**Chlorocebus sabaeus CANX Calnexin [A0A0D9R7Q1]**

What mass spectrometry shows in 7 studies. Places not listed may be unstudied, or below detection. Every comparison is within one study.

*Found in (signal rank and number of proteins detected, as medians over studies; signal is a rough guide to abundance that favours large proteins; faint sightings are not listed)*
- Vero E6 cells (Chlorocebus sabaeus with Severe acute respiratory syndrome coronavirus 2)  rank 150 of 2900 (6 studies, 86 to 550)
- COS-7 cells  rank 280 of 7900 (1 study)
- Vero E6 cells  rank 470 of 5100 (2 studies, 76 to 870)